# LOC100191638, Late embryogenesis abundant protein group 2 in Zea mays

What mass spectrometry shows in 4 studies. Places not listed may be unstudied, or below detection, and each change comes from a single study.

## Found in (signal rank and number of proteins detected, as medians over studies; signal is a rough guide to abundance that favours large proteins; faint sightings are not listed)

root; rank 330 of 1000 (3 studies, 300 to 460)
embryo; rank 420 of 1400 (1 study)
leaf; rank 580 of 1400 (2 studies, 340 to 820)
callus; rank 900 of 1400 (1 study)